Protein composition of decellularized pig stomach extracellular matrix hydrogel

Pig stomach tissue was stripped of its cells and the leftover extracellular matrix was digested into a hydrogel for culturing gastric organoids in place of Matrigel. The stomach wall includes thick layers of smooth muscle, whose proteins can persist through decellularization. The hydrogel was analysed by label-free mass spectrometry.

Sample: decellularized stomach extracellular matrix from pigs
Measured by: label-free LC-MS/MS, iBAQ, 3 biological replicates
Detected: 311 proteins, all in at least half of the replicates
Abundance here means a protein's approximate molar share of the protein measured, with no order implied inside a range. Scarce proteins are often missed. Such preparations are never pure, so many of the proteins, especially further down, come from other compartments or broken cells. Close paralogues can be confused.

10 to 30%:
{"gene": "ACTA2", "protein_name": "Actin alpha 2"}

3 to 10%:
{"gene_or_accession": "CNN1", "protein": "Calponin-1"}
{"gene_or_accession": "DES", "protein": "Desmin"}
{"gene_or_accession": "MYH11", "protein": "Myosin-11"}
{"gene_or_accession": "MYL6", "protein": "Myosin light polypeptide 6"}
{"gene_or_accession": "MYL9", "protein": "Myosin regulatory light polypeptide 9"}
{"gene_or_accession": "P62802", "protein": "Histone H4"}
{"gene_or_accession": "TPM2", "protein": "Uncharacterized protein"}

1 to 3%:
{"gene_name": "ACTG1", "name": "Uncharacterized protein"}
{"gene_name": "COL6A2", "name": "Collagen type VI alpha 2 chain"}
{"gene_name": "COL6A3", "name": "Uncharacterized protein"}
{"gene_name": "CSRP1", "name": "Uncharacterized protein"}
{"gene_name": "DCN", "name": "Decorin"}
{"gene_name": "GAPDH", "name": "Glyceraldehyde-3-phosphate dehydrogenase"}
{"gene_name": "H3-3A", "name": "Histone H3.3"}
{"gene_name": "HIST1H2BJ", "name": "Histone H2B"}
{"gene_name": "HIST2H2AC", "name": "Histone H2A"}
{"gene_name": "LOC100623720", "name": "Collagen type VI alpha 1 chain"}
{"gene_name": "TAGLN", "name": "Transgelin"}
{"gene_name": "TUBA1B", "name": "Tubulin alpha-1B chain"}

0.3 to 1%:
{"gene_name": "ALDOA", "protein": "Fructose-bisphosphate aldolase"}
{"gene_name": "ANXA2", "protein": "Annexin A2"}
{"gene_name": "ASPN", "protein": "Uncharacterized protein"}
{"gene_name": "BGN", "protein": "Biglycan"}
{"gene_name": "CALD1", "protein": "Uncharacterized protein"}
{"gene_name": "EEF1A1", "protein": "Elongation factor 1-alpha"}
{"gene_name": "FBN1", "protein": "Fibrillin-1"}
{"gene_name": "FHL1", "protein": "Uncharacterized protein"}
{"gene_name": "FLNA", "protein": "Uncharacterized protein"}
{"gene_name": "HBB", "protein": "Hemoglobin subunit beta"}
{"gene_name": "HIST1H1E", "protein": "Histone cluster 1 H1 family member e"}
{"gene_name": "HSPB1", "protein": "Heat shock protein beta-1"}
{"gene_name": "HSPB6", "protein": "Uncharacterized protein"}
{"gene_name": "LUM", "protein": "Uncharacterized protein"}
{"gene_name": "LYZ", "protein": "Lysozyme C-1"}
{"gene_name": "MDH2", "protein": "Malate dehydrogenase, mitochondrial"}
{"gene_name": "PDLIM7", "protein": "Uncharacterized protein"}
{"gene_name": "PRELP", "protein": "Uncharacterized protein"}
{"gene_name": "TGM2", "protein": "Uncharacterized protein"}
{"gene_name": "TPM1", "protein": "Tropomyosin alpha-1 chain"}
{"gene_name": "TUBB4B", "protein": "Tubulin beta chain"}

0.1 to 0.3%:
{"symbol": "ACTN1", "name": "Uncharacterized protein"}
{"symbol": "COL14A1", "name": "Uncharacterized protein"}
{"symbol": "COL6A5", "name": "Uncharacterized protein"}
{"symbol": "COX6B", "name": "Cytochrome c oxidase subunit"}
{"symbol": "CYCS", "name": "Cytochrome c"}
{"symbol": "DPT", "name": "Dermatopontin"}
{"symbol": "FGB", "name": "Fibrinogen beta chain"}
{"symbol": "FGG", "name": "Uncharacterized protein"}
{"symbol": "FLNC", "name": "Uncharacterized protein"}
{"symbol": "FMOD", "name": "Fibromodulin"}
{"symbol": "HBA", "name": "Hemoglobin subunit alpha"}
{"symbol": "HSPG2", "name": "Uncharacterized protein"}
{"symbol": "IDH2", "name": "Isocitrate dehydrogenase [NADP], mitochondrial"}
{"symbol": "LAMB2", "name": "Uncharacterized protein"}
{"symbol": "LAMC1", "name": "Uncharacterized protein"}
{"symbol": "LMNA", "name": "Prelamin-A/C"}
{"symbol": "LOC733637", "name": "Myosin light chain 12A"}
{"symbol": "OGN", "name": "Osteoglycin/mimecan"}
{"symbol": "POSTN", "name": "Uncharacterized protein"}
{"symbol": "SERPINH1", "name": "Uncharacterized protein"}
{"symbol": "SLC25A4", "name": "Uncharacterized protein"}
{"symbol": "SYNM", "name": "Synemin"}
{"symbol": "SYNPO2", "name": "Uncharacterized protein"}
{"symbol": "TGFBI", "name": "Transforming growth factor-beta-induced protein ig-h3"}
{"symbol": "TPM3", "name": "Tropomyosin alpha-3 chain"}
{"symbol": "TPM4", "name": "Tropomyosin alpha-4 chain"}
{"symbol": "TUBB", "name": "Tubulin beta chain"}
{"symbol": "VIM", "name": "Vimentin"}
{"symbol": "YWHAZ", "name": "14-3-3zeta"}

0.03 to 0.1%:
{"gene_name": "AGR2", "protein": "Uncharacterized protein"}
{"gene_name": "ALB", "protein": "Albumin"}
{"gene_name": "APOA1", "protein": "Apolipoprotein A-I"}
{"gene_name": "ATP5F1A", "protein": "ATP synthase F(1) complex subunit alpha, mitochondrial"}
{"gene_name": "CAMK2G", "protein": "Calcium/calmodulin-dependent protein kinase II isoform gamma-B"}
{"gene_name": "CAVIN1", "protein": "Uncharacterized protein"}
{"gene_name": "CFL1", "protein": "Cofilin-1"}
{"gene_name": "COL12A1", "protein": "Uncharacterized protein"}
{"gene_name": "COL1A1", "protein": "Uncharacterized protein"}
{"gene_name": "CRYAB", "protein": "Alpha-crystallin B chain"}
{"gene_name": "DPYSL2", "protein": "Uncharacterized protein"}
{"gene_name": "DPYSL3", "protein": "Uncharacterized protein"}
{"gene_name": "EHD2", "protein": "Uncharacterized protein"}
{"gene_name": "ELN", "protein": "Uncharacterized protein"}
{"gene_name": "EMILIN1", "protein": "Uncharacterized protein"}
{"gene_name": "EPX", "protein": "Eosinophil peroxidase"}
{"gene_name": "FGA", "protein": "Fibrinogen alpha chain"}
{"gene_name": "FN1", "protein": "Uncharacterized protein"}
{"gene_name": "GOT2", "protein": "Aspartate aminotransferase, mitochondrial"}
{"gene_name": "GSN", "protein": "Gelsolin"}
{"gene_name": "HMGB1", "protein": "High mobility group protein B1"}
{"gene_name": "HNRNPA2B1", "protein": "Uncharacterized protein"}
{"gene_name": "HNRNPK", "protein": "Uncharacterized protein"}
{"gene_name": "HSD17B10", "protein": "Uncharacterized protein"}
{"gene_name": "HSPA1B/HSPA1A/HSPA6", "protein": "Heat shock 70 kDa protein 1B"}
{"gene_name": "HSPE1", "protein": "Uncharacterized protein"}
{"gene_name": "I3LPY1", "protein": "Uncharacterized protein"}
{"gene_name": "ILK", "protein": "Uncharacterized protein"}
{"gene_name": "K7GRG9", "protein": "Uncharacterized protein"}
{"gene_name": "KRT14", "protein": "Uncharacterized protein"}
{"gene_name": "KRT75", "protein": "Uncharacterized protein"}
{"gene_name": "KRT8", "protein": "Uncharacterized protein"}
{"gene_name": "LAMA5", "protein": "Uncharacterized protein"}
{"gene_name": "LGALS1", "protein": "Galectin-1"}
{"gene_name": "LMOD1", "protein": "Uncharacterized protein"}
{"gene_name": "LOC100512448", "protein": "Histone H2A"}
{"gene_name": "LOC100512795", "protein": "alcohol dehydrogenase"}
{"gene_name": "LOC110255185", "protein": "C-type lectin domain-containing protein"}
{"gene_name": "LPP", "protein": "Uncharacterized protein"}
{"gene_name": "MFAP4", "protein": "Uncharacterized protein"}
{"gene_name": "MYH9", "protein": "Uncharacterized protein"}
{"gene_name": "MYLK", "protein": "Myosin light chain kinase, smooth muscle"}
{"gene_name": "MYO1C", "protein": "Uncharacterized protein"}
{"gene_name": "NDUFA4", "protein": "Uncharacterized protein"}
{"gene_name": "NID1", "protein": "Uncharacterized protein"}
{"gene_name": "NID2", "protein": "Uncharacterized protein"}
{"gene_name": "PCBP1", "protein": "Uncharacterized protein"}
{"gene_name": "PPIA", "protein": "Peptidyl-prolyl cis-trans isomerase A"}
{"gene_name": "PPIB", "protein": "Peptidyl-prolyl cis-trans isomerase"}
{"gene_name": "PRDX1", "protein": "Uncharacterized protein"}
{"gene_name": "PRDX2", "protein": "Peroxiredoxin-2"}
{"gene_name": "RAC2", "protein": "Uncharacterized protein"}
{"gene_name": "RACK1", "protein": "Small ribosomal subunit protein RACK1"}
{"gene_name": "RPL12", "protein": "Uncharacterized protein"}
{"gene_name": "RPL14", "protein": "Large ribosomal subunit protein eL14"}
{"gene_name": "RPL18", "protein": "Large ribosomal subunit protein eL18"}
{"gene_name": "RPL27", "protein": "Large ribosomal subunit protein eL27"}
{"gene_name": "RPL27A", "protein": "60S ribosomal protein L27a"}
{"gene_name": "RPL30", "protein": "Uncharacterized protein"}
{"gene_name": "RPL7A", "protein": "60S ribosomal protein L7a"}
{"gene_name": "RPS18", "protein": "Small ribosomal subunit protein uS13"}
{"gene_name": "RPS20", "protein": "Small ribosomal subunit protein uS10"}
{"gene_name": "RPS26", "protein": "Small ribosomal subunit protein eS26"}
{"gene_name": "RPS3", "protein": "Small ribosomal subunit protein uS3"}
{"gene_name": "RPS5", "protein": "Uncharacterized protein"}
{"gene_name": "RPS8", "protein": "40S ribosomal protein S8"}
{"gene_name": "RPSA", "protein": "Small ribosomal subunit protein uS2"}
{"gene_name": "RSU1", "protein": "Uncharacterized protein"}
{"gene_name": "SEPT7", "protein": "Septin"}
{"gene_name": "SMTN", "protein": "Uncharacterized protein"}
{"gene_name": "SORBS1", "protein": "Uncharacterized protein"}
{"gene_name": "SORBS2", "protein": "Sorbin and SH3 domain-containing protein 2"}
{"gene_name": "TGFB1I1", "protein": "Uncharacterized protein"}
{"gene_name": "TINAGL1", "protein": "Uncharacterized protein"}
{"gene_name": "TLN1", "protein": "Talin-1"}
{"gene_name": "TNC", "protein": "Tenascin"}
{"gene_name": "TUBB6", "protein": "Tubulin beta chain"}
{"gene_name": "VCL", "protein": "Vinculin"}
{"gene_name": "ZYX", "protein": "Uncharacterized protein"}

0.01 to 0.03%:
{"symbol": "A0A287B9X9", "description": "Ig-like domain-containing protein"}
{"symbol": "A0A287BAB3", "description": "Ig-like domain-containing protein"}
{"symbol": "ACTN4", "description": "Uncharacterized protein"}
{"symbol": "ALDOC", "description": "Fructose-bisphosphate aldolase"}
{"symbol": "ANP32A", "description": "Uncharacterized protein"}
{"symbol": "ANXA1", "description": "Annexin A1"}
{"symbol": "ARPC4", "description": "Actin-related protein 2/3 complex subunit 4"}
{"symbol": "ATP5F1B", "description": "ATP synthase subunit beta"}
{"symbol": "BHMT", "description": "Betaine--homocysteine S-methyltransferase 1"}
{"symbol": "CALM2", "description": "Uncharacterized protein"}
{"symbol": "CKB", "description": "Creatine kinase B-type"}
{"symbol": "COL15A1", "description": "Uncharacterized protein"}
{"symbol": "COL4A2", "description": "Uncharacterized protein"}
{"symbol": "CORO1C", "description": "Coronin"}
{"symbol": "EEF2", "description": "Uncharacterized protein"}
{"symbol": "EFEMP1", "description": "Uncharacterized protein"}
{"symbol": "FBLN1", "description": "Fibulin-1"}
{"symbol": "FBLN5", "description": "Uncharacterized protein"}
{"symbol": "H1FX", "description": "Uncharacterized protein"}
{"symbol": "HNRNPF", "description": "Uncharacterized protein"}
{"symbol": "HNRNPU", "description": "Heterogeneous nuclear ribonucleoprotein U"}
{"symbol": "HSP90AA1", "description": "Heat shock protein HSP 90-alpha"}
{"symbol": "HSPA8", "description": "Uncharacterized protein"}
{"symbol": "LAMA4", "description": "Uncharacterized protein"}
{"symbol": "LGALS4", "description": "Galectin-4"}
{"symbol": "LTBP4", "description": "Uncharacterized protein"}
{"symbol": "MAPRE1", "description": "Microtubule-associated protein RP/EB family member 1"}
{"symbol": "NCL", "description": "Uncharacterized protein"}
{"symbol": "NPM1", "description": "Uncharacterized protein"}
{"symbol": "OLFML1", "description": "Uncharacterized protein"}
{"symbol": "PALLD", "description": "Uncharacterized protein"}
{"symbol": "PARVA", "description": "Uncharacterized protein"}
{"symbol": "PCBP2", "description": "Uncharacterized protein"}
{"symbol": "PDLIM3", "description": "PDZ and LIM domain protein 3"}
{"symbol": "PFN1", "description": "Profilin"}
{"symbol": "PKM", "description": "Pyruvate kinase"}
{"symbol": "PLD3", "description": "Uncharacterized protein"}
{"symbol": "PLG", "description": "Plasminogen"}
{"symbol": "RAB10", "description": "Uncharacterized protein"}
{"symbol": "RPL13A", "description": "60S ribosomal protein L13a"}
{"symbol": "RPL24", "description": "Uncharacterized protein"}
{"symbol": "RPL4", "description": "60S ribosomal protein L4"}
{"symbol": "RPL6", "description": "Large ribosomal subunit protein eL6"}
{"symbol": "RPLP0", "description": "Large ribosomal subunit protein uL10"}
{"symbol": "RPS13", "description": "Small ribosomal subunit protein uS15"}
{"symbol": "RPS16", "description": "Small ribosomal subunit protein uS9"}
{"symbol": "RPS7", "description": "40S ribosomal protein S7"}
{"symbol": "RPS9", "description": "Small ribosomal subunit protein uS4"}
{"symbol": "S100A11", "description": "Protein S100-A11"}
{"symbol": "SEPT2", "description": "Septin-2"}
{"symbol": "SET", "description": "Uncharacterized protein"}
{"symbol": "SFPQ", "description": "Uncharacterized protein"}
{"symbol": "SLC25A6", "description": "ADP/ATP translocase 3"}
{"symbol": "SNRPD3", "description": "Small nuclear ribonucleoprotein Sm D3"}
{"symbol": "tkt", "description": "Transketolase"}
{"symbol": "TUBA1A", "description": "Tubulin alpha-1A chain"}
{"symbol": "TUFM", "description": "Elongation factor Tu"}
{"symbol": "VASP", "description": "Uncharacterized protein"}
{"symbol": "VDAC2", "description": "Non-selective voltage-gated ion channel VDAC2"}
{"symbol": "VWA1", "description": "Uncharacterized protein"}
{"symbol": "YWHAE", "description": "Uncharacterized protein"}
{"symbol": "YWHAG", "description": "Uncharacterized protein"}
{"symbol": "YWHAH", "description": "Uncharacterized protein"}

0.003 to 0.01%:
{"gene": "ACTN2", "protein_name": "Uncharacterized protein"}
{"gene": "AHNAK", "protein_name": "Uncharacterized protein"}
{"gene": "ANXA11", "protein_name": "Annexin"}
{"gene": "ARHGDIA", "protein_name": "Rho GDP dissociation inhibitor alpha"}
{"gene": "ARPC1B", "protein_name": "Actin-related protein 2/3 complex subunit"}
{"gene": "C3", "protein_name": "Complement C3"}
{"gene": "CALR", "protein_name": "Calreticulin"}
{"gene": "CKAP4", "protein_name": "Uncharacterized protein"}
{"gene": "CLTC", "protein_name": "Clathrin heavy chain"}
{"gene": "COL18A1", "protein_name": "Uncharacterized protein"}
{"gene": "COL5A2", "protein_name": "Uncharacterized protein"}
{"gene": "COL6A6", "protein_name": "Collagen type VI alpha 6 chain"}
{"gene": "DBNL", "protein_name": "Uncharacterized protein"}
{"gene": "DCLK1", "protein_name": "Uncharacterized protein"}
{"gene": "DDX17", "protein_name": "Uncharacterized protein"}
{"gene": "DDX3Y", "protein_name": "Uncharacterized protein"}
{"gene": "DDX6", "protein_name": "Uncharacterized protein"}
{"gene": "ECM1", "protein_name": "Uncharacterized protein"}
{"gene": "EFHD2", "protein_name": "Uncharacterized protein"}
{"gene": "EIF5A", "protein_name": "Eukaryotic translation initiation factor 5A"}
{"gene": "F1SSA6", "protein_name": "Myosin-10"}
{"gene": "FERMT2", "protein_name": "Uncharacterized protein"}
{"gene": "GALK1", "protein_name": "Uncharacterized protein"}
{"gene": "GC", "protein_name": "Uncharacterized protein"}
{"gene": "HADHA", "protein_name": "Trifunctional enzyme subunit alpha, mitochondrial"}
{"gene": "HADHB", "protein_name": "Uncharacterized protein"}
{"gene": "HNRNPC", "protein_name": "Uncharacterized protein"}
{"gene": "HRG", "protein_name": "Uncharacterized protein"}
{"gene": "ITGB1", "protein_name": "Integrin beta-1"}
{"gene": "LAMB1", "protein_name": "Uncharacterized protein"}
{"gene": "LGALS3", "protein_name": "Galectin"}
{"gene": "LOC102163838", "protein_name": "Non-secretory ribonuclease"}
{"gene": "LOC110259263", "protein_name": "C-type lectin domain-containing protein"}
{"gene": "LOX", "protein_name": "Protein-lysine 6-oxidase"}
{"gene": "LOXL1", "protein_name": "Uncharacterized protein"}
{"gene": "PABPC1", "protein_name": "Polyadenylate-binding protein"}
{"gene": "PDCD5", "protein_name": "Programmed cell death protein 5"}
{"gene": "PLEC", "protein_name": "Uncharacterized protein"}
{"gene": "PTBP1", "protein_name": "Polypyrimidine tract-binding protein 1"}
{"gene": "PTGES3", "protein_name": "Uncharacterized protein"}
{"gene": "PYGB", "protein_name": "Alpha-1,4 glucan phosphorylase"}
{"gene": "RAP1A", "protein_name": "Uncharacterized protein"}
{"gene": "RCN1", "protein_name": "Uncharacterized protein"}
{"gene": "RETN", "protein_name": "Resistin"}
{"gene": "RPL7", "protein_name": "Uncharacterized protein"}
{"gene": "RPS10", "protein_name": "Uncharacterized protein"}
{"gene": "RPS4X", "protein_name": "40S ribosomal protein S4"}
{"gene": "SEC31A", "protein_name": "Uncharacterized protein"}
{"gene": "SERPINF1", "protein_name": "Pigment epithelium-derived factor"}
{"gene": "SQOR", "protein_name": "Uncharacterized protein"}
{"gene": "SRSF3", "protein_name": "Uncharacterized protein"}
{"gene": "TAGLN2", "protein_name": "Transgelin"}
{"gene": "TNXB", "protein_name": "Uncharacterized protein"}
{"gene": "TPPP3", "protein_name": "Uncharacterized protein"}
{"gene": "TUBB2B", "protein_name": "Tubulin beta chain"}
{"gene": "VCAN", "protein_name": "Versican"}
{"gene": "YWHAQ", "protein_name": "Uncharacterized protein"}

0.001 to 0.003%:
{"gene": "APOA4", "protein": "Apolipoprotein A-IV"}
{"gene": "ARF5", "protein": "ADP-ribosylation factor 5"}
{"gene": "DDX39B", "protein": "Spliceosome RNA helicase DDX39B"}
{"gene": "DHX9", "protein": "Uncharacterized protein"}
{"gene": "DLAT", "protein": "Acetyltransferase component of pyruvate dehydrogenase complex"}
{"gene": "DMD", "protein": "Dystrophin"}
{"gene": "DYNC1H1", "protein": "Uncharacterized protein"}
{"gene": "EIF6", "protein": "Eukaryotic translation initiation factor 6"}
{"gene": "FBN2", "protein": "Uncharacterized protein"}
{"gene": "FGL2", "protein": "Uncharacterized protein"}
{"gene": "FUS", "protein": "Uncharacterized protein"}
{"gene": "G6PD", "protein": "Glucose-6-phosphate 1-dehydrogenase"}
{"gene": "GFPT1", "protein": "Uncharacterized protein"}
{"gene": "GPX1", "protein": "Glutathione peroxidase 1"}
{"gene": "HNRNPA1", "protein": "Heterogeneous nuclear ribonucleoprotein A1"}
{"gene": "HNRNPH1", "protein": "Uncharacterized protein"}
{"gene": "IQGAP1", "protein": "Uncharacterized protein"}
{"gene": "ITIH2", "protein": "Inter-alpha-trypsin inhibitor heavy chain H2"}
{"gene": "NPNT", "protein": "Uncharacterized protein"}
{"gene": "OTUB1", "protein": "Ubiquitin thioesterase"}
{"gene": "PDIA3", "protein": "Protein disulfide-isomerase"}
{"gene": "PPP1CB", "protein": "Serine/threonine-protein phosphatase PP1-beta catalytic subunit"}
{"gene": "RBMXL1", "protein": "Uncharacterized protein"}
{"gene": "SRSF1", "protein": "Serine/arginine-rich splicing factor 1"}
{"gene": "STAT1", "protein": "Signal transducer and activator of transcription 1"}
{"gene": "TARDBP", "protein": "Uncharacterized protein"}
{"gene": "VCP", "protein": "Transitional endoplasmic reticulum ATPase"}
{"gene": "VPS35", "protein": "Vacuolar protein sorting-associated protein 35"}
{"gene": "YWHAB", "protein": "Uncharacterized protein"}

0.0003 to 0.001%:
{"gene": "EIF3A", "name": "Eukaryotic translation initiation factor 3 subunit A"}
{"gene": "FASN", "name": "Uncharacterized protein"}
{"gene": "HNRNPM", "name": "Uncharacterized protein"}
{"gene": "ITIH1", "name": "Inter-alpha-trypsin inhibitor heavy chain H1"}
{"gene": "LDHB", "name": "L-lactate dehydrogenase B chain"}
{"gene": "MVP", "name": "Uncharacterized protein"}
{"gene": "NUMA1", "name": "Uncharacterized protein"}
{"gene": "SPTAN1", "name": "Uncharacterized protein"}
{"gene": "SPTBN1", "name": "Spectrin beta chain"}

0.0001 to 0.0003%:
{"symbol": "C4A", "protein_name": "Uncharacterized protein"}
{"symbol": "HSPA4", "protein_name": "Uncharacterized protein"}
{"symbol": "MATR3", "protein_name": "Uncharacterized protein"}

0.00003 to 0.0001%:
{"gene": "MYBBP1A", "name": "Uncharacterized protein"}

Smooth-muscle contractile proteins (smooth-muscle actin, desmin, myosin-11, myosin light chains 6 and 9, calponin) rank above the matrix proteins, showing that much cellular protein from the muscular wall remained after decellularization. Collagen VI chains, decorin, lumican and biglycan form the main matrix component, and histones are also abundant.